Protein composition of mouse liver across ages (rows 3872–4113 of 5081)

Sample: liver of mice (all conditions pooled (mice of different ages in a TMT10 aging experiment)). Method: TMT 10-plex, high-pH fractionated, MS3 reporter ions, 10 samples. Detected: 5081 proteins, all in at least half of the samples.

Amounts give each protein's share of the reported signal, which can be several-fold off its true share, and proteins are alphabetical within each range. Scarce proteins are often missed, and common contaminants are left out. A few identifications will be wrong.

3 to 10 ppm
gene name,description
Adap2,Arf-GAP with dual PH domain-containing protein 2
Adipor2,Adiponectin receptor protein 2
Aftph,Aftiphilin
Ahctf1,Protein ELYS
Akap12,A-kinase anchor protein 12
Akt3/Akt1/Akt2,RAC-gamma serine/threonine-protein kinase
Alas2,"5-aminolevulinate synthase, erythroid-specific, mitochondrial"
Appl1,DCC-interacting protein 13-alpha
Aqr,RNA helicase aquarius
Arfrp1,ADP-ribosylation factor-related protein 1
Arhgap45,Rho GTPase-activating protein 45
Armc10,Armadillo repeat-containing protein 10
Asah2,Neutral ceramidase
Asap1,"Arf-GAP with SH3 domain, ANK repeat and PH domain-containing protein 1"
Asap2/Asap1,"Arf-GAP with SH3 domain, ANK repeat and PH domain-containing protein 2"
Bckdk,Branched-chain alpha-ketoacid dehydrogenase kinase
Bnip3,BCL2/adenovirus E1B 19 kDa protein-interacting protein 3
Bola2,BolA-like protein 2
Brox,BRO1 domain-containing protein BROX
C1galt1c1,C1GALT1-specific chaperone 1
C2,Complement C2
Camk1d/Camk1,Calcium/calmodulin-dependent protein kinase type 1D
Camk2d,Calcium/calmodulin-dependent protein kinase type II subunit delta
Casp1,Caspase-1
Cbfb,Core-binding factor subunit beta
Ccdc12,Coiled-coil domain-containing protein 12
Ccdc134,Coiled-coil domain-containing protein 134
Ccdc167,Coiled-coil domain-containing protein 167
Cd74,H-2 class II histocompatibility antigen gamma chain
Cd99l2,CD99 antigen-like protein 2
Cdk11b,Cyclin-dependent kinase 11B
Clcn7,H(+)/Cl(-) exchange transporter 7
Cog2,Conserved oligomeric Golgi complex subunit 2
Cog3,Conserved oligomeric Golgi complex subunit 3
Cog4,Conserved oligomeric Golgi complex subunit 4
Cog6,Conserved oligomeric Golgi complex subunit 6
Commd1,COMM domain-containing protein 1
Cpd,Carboxypeptidase D
Cpeb4,Cytoplasmic polyadenylation element-binding protein 4
Cr1l,Complement component receptor 1-like protein
Csf1r,Macrophage colony-stimulating factor 1 receptor
Csnk2a2,Casein kinase II subunit alpha'
Ctcf,Transcriptional repressor CTCF
Ctdsp1,Carboxy-terminal domain RNA polymerase II polypeptide A small phosphatase 1
Ctps2,CTP synthase 2
Ctr9,RNA polymerase-associated protein CTR9 homolog
Cyp2b10,Cytochrome P450 2B10
Cyp2c55/Cyp2c37/Cyp2c29/…,Cytochrome P450 2C55
Dcaf7,DDB1- and CUL4-associated factor 7
Dctn4,Dynactin subunit 4
Dctn6,Dynactin subunit 6
Ddhd2,Triacylglycerol hydrolase DDHD2
Ddx41,Probable ATP-dependent RNA helicase DDX41
Ddx50/Ddx21,ATP-dependent RNA helicase DDX50
Dhrs13,Dehydrogenase/reductase SDR family member 13
Dnajc9,DnaJ homolog subfamily C member 9
Dock8,Dedicator of cytokinesis protein 8
Dpp8,Dipeptidyl peptidase 8
Elmo3,Engulfment and cell motility protein 3
Elp5,Elongator complex protein 5
Enpp4,Bis(5'-adenosyl)-triphosphatase enpp4
Epb42,Protein 4.2
Epn2,Epsin-2
Errfi1,ERBB receptor feedback inhibitor 1
F7,Coagulation factor VII
Faim,Fas apoptotic inhibitory molecule 1
Fam91a1,Protein FAM91A1
Fip1l1,Pre-mRNA 3'-end-processing factor FIP1
Ftsj3,pre-rRNA 2'-O-ribose RNA methyltransferase FTSJ3
Gabpa,GA-binding protein alpha chain
Ganc,Neutral alpha-glucosidase C
Gbp5,Guanylate-binding protein 5
Gga2/Gga1/Gga3,ADP-ribosylation factor-binding protein GGA2
Git1,ARF GTPase-activating protein GIT1
Gla,Alpha-galactosidase A
Gorasp1,Golgi reassembly-stacking protein 1
Gp1bb,Platelet glycoprotein Ib beta chain
Gpr89,Golgi pH regulator
Grk2,Beta-adrenergic receptor kinase 1
Gsk3a,Glycogen synthase kinase-3 alpha
Gsk3b,Glycogen synthase kinase-3 beta
Gtf2f2,General transcription factor IIF subunit 2
Hck,Tyrosine-protein kinase HCK
Hikeshi,Protein Hikeshi
Ibtk,Inhibitor of Bruton tyrosine kinase
Il6st,Interleukin-6 receptor subunit beta
Ip6k1,Inositol hexakisphosphate kinase 1
Itch,E3 ubiquitin-protein ligase Itchy
Itgb5,Integrin beta-5
Itprid2,Protein ITPRID2
Kctd10,BTB/POZ domain-containing adapter for CUL3-mediated RhoA degradation protein 3
Kifap3/Ufl1,Kinesin-associated protein 3
Krt7,"Keratin, type II cytoskeletal 7"
Lamc1,Laminin subunit gamma-1
Lancl1,Glutathione S-transferase LANCL1
Lgals8,Galectin-8
Lig3,DNA ligase 3
Lman2l,VIP36-like protein
Macroh2a2,Core histone macro-H2A.2
Magi3,"Membrane-associated guanylate kinase, WW and PDZ domain-containing protein 3"
Map3k5,Mitogen-activated protein kinase kinase kinase 5
Map4k4/Mink1,Mitogen-activated protein kinase kinase kinase kinase 4
Map4k5,Mitogen-activated protein kinase kinase kinase kinase 5
Mapt,Microtubule-associated protein tau
Mcam,Cell surface glycoprotein MUC18
Mios,GATOR2 complex protein MIOS
Mrpl28,Large ribosomal subunit protein bL28m
Mrpl34,Large ribosomal subunit protein bL34m
Mrpl38,Large ribosomal subunit protein mL38
Mrps18b,Small ribosomal subunit protein mS40
Mrps21,Small ribosomal subunit protein bS21m
Mtch1,Mitochondrial carrier homolog 1
Mtif3,"Translation initiation factor IF-3, mitochondrial"
Mul1,Mitochondrial ubiquitin ligase activator of NFKB 1
Nat1,Arylamine N-acetyltransferase 1
Nat8f5,Probable N-acetyltransferase family 8 member 5
Nck2/Nck1,Cytoplasmic protein NCK2
Ncor1,Nuclear receptor corepressor 1
Nfic,Nuclear factor 1 C-type
Nfix,Nuclear factor 1 X-type
Nipbl,Nipped-B-like protein
Nmd3,60S ribosomal export protein NMD3
Nmnat1,Nicotinamide/nicotinic acid mononucleotide adenylyltransferase 1
Nop14,Nucleolar protein 14
Npc2,NPC intracellular cholesterol transporter 2
Nrbf2,Nuclear receptor-binding factor 2
Nubp2,Cytosolic Fe-S cluster assembly factor NUBP2
Nup58,Nucleoporin p58/p45
Oasl1,2'-5'-oligoadenylate synthase-like protein 1
Ormdl1,ORM1-like protein 1
P01643,Ig kappa chain V-V region MOPC 173
P2rx4,P2X purinoceptor 4
Pank4,4'-phosphopantetheine phosphatase
Pbdc1,Protein PBDC1
Pcif1,mRNA (2'-O-methyladenosine-N(6)-)-methyltransferase
Pde4dip,Myomegalin
Pex7,Peroxisomal targeting signal 2 receptor
Pfkp,"ATP-dependent 6-phosphofructokinase, platelet type"
Pigk,GPI-anchor transamidase
Plcg2,"1-phosphatidylinositol 4,5-bisphosphate phosphodiesterase gamma-2"
Plekha7,Pleckstrin homology domain-containing family A member 7
Plekhf1,Pleckstrin homology domain-containing family F member 1
Plekho2,Pleckstrin homology domain-containing family O member 2
Plvap,Plasmalemma vesicle-associated protein
Ppan,Suppressor of SWI4 1 homolog
Ppig,Peptidyl-prolyl cis-trans isomerase G
Ppil2,RING-type E3 ubiquitin-protein ligase PPIL2
Ppm1k,Protein phosphatase Mn(2+)-dependent 1K
Prg4,Proteoglycan 4
Prkacb,cAMP-dependent protein kinase catalytic subunit beta
Prmt3,Protein arginine N-methyltransferase 3
Ptpn12,Tyrosine-protein phosphatase non-receptor type 12
Ptrhd1,Putative peptidyl-tRNA hydrolase PTRHD1
Q9D937,Uncharacterized protein C11orf98 homolog
Rabl3,Rab-like protein 3
Rasip1,Ras-interacting protein 1
Rbbp6,E3 ubiquitin-protein ligase RBBP6
Rbm19,Probable RNA-binding protein 19
Rbm33,RNA-binding protein 33
Rbm5,RNA-binding protein 5
Rcn3,Reticulocalbin-3
Repin1,DNA-binding protein REPIN1
Rgl3,Ral guanine nucleotide dissociation stimulator-like 3
Rictor,Rapamycin-insensitive companion of mTOR
Rnf123,E3 ubiquitin-protein ligase RNF123
Rp2,Protein XRP2
Rpp30,Ribonuclease P protein subunit p30
Rps29,Small ribosomal subunit protein uS14
Rps6ka3,Ribosomal protein S6 kinase alpha-3
Rps6kb1,Ribosomal protein S6 kinase beta-1
Rraga,Ras-related GTP-binding protein A
Rrp9,U3 small nucleolar RNA-interacting protein 2
S100a8,Protein S100-A8
Saa1,Serum amyloid A-1 protein
Sfr1,Swi5-dependent recombination DNA repair protein 1 homolog
Sgpp1,Sphingosine-1-phosphate phosphatase 1
Sh3bgrl2,SH3 domain-binding glutamic acid-rich-like protein 2
Shroom1,Protein Shroom1
Sigirr,Single Ig IL-1-related receptor
Slain2,SLAIN motif-containing protein 2
Slc10a2,Ileal sodium/bile acid cotransporter
Slc10a5,Sodium/bile acid cotransporter 5
Slc16a2,Monocarboxylate transporter 8
Slc20a2,Sodium-dependent phosphate transporter 2
Slc6a13,Sodium- and chloride-dependent GABA transporter 2
Smarca2,SWI/SNF-related matrix-associated actin-dependent regulator of chromatin subfamily A member 2
Smarca4,SWI/SNF-related matrix-associated actin-dependent regulator of chromatin subfamily A member 4
Smarcc1/Smarcc2,SWI/SNF complex subunit SMARCC1
Smim7,Small integral membrane protein 7
Sms,Spermine synthase
Snapin,SNARE-associated protein Snapin
Sort1,Sortilin
Sos1,Son of sevenless homolog 1
Sp100,Nuclear autoantigen Sp-100
Sppl2a,Signal peptide peptidase-like 2A
Sptlc1,Serine palmitoyltransferase 1
Srgap2,SLIT-ROBO Rho GTPase-activating protein 2
Srpk1,SRSF protein kinase 1
Srsf9,Serine/arginine-rich splicing factor 9
Srxn1,Sulfiredoxin-1
Stambp,STAM-binding protein
Sting1,Stimulator of interferon genes protein
Sumf1,Formylglycine-generating enzyme
Syne2,Nesprin-2
Tbcd,Tubulin-specific chaperone D
Tdrd3,Tudor domain-containing protein 3
Tfcp2,Alpha-globin transcription factor CP2
Thoc1,THO complex subunit 1
Thoc3,THO complex subunit 3
Tlr3,Toll-like receptor 3
Tmbim6,Bax inhibitor 1
Tmem141,Transmembrane protein 141
Tmem208,Transmembrane protein 208
Tmx2,Thioredoxin-related transmembrane protein 2
Tnc,Tenascin
Tomm20,Mitochondrial import receptor subunit TOM20 homolog
Trim12a,Tripartite motif-containing protein 12A
Trim56,E3 ubiquitin-protein ligase TRIM56
Trmt1,tRNA (guanine(26)-N(2))-dimethyltransferase
Trmt10c,tRNA methyltransferase 10 homolog C
Tsr1,Pre-rRNA-processing protein TSR1 homolog
Ttc32,Tetratricopeptide repeat protein 32
Ttc7a,Tetratricopeptide repeat protein 7A
Txndc15,Thioredoxin domain-containing protein 15
Ubac1,Ubiquitin-associated domain-containing protein 1
Ube2l6,Ubiquitin/ISG15-conjugating enzyme E2 L6
Ube2r2,Ubiquitin-conjugating enzyme E2 R2
Ubr5,E3 ubiquitin-protein ligase UBR5
Ubxn7,UBX domain-containing protein 7
Usp8,Ubiquitin carboxyl-terminal hydrolase 8
Vkorc1l1,Vitamin K epoxide reductase complex subunit 1-like protein 1
Vps37c,Vacuolar protein sorting-associated protein 37C
Vps50,Syndetin
Wdr7,WD repeat-containing protein 7
Wdr91,WD repeat-containing protein 91
Wrnip1,ATPase WRNIP1
Xab2,Pre-mRNA-splicing factor SYF1
Xpo5,Exportin-5
Zbp1,Z-DNA-binding protein 1
Zc3hc1,Zinc finger C3HC-type protein 1
Zhx3,Zinc fingers and homeoboxes protein 3
Znrd2,Protein ZNRD2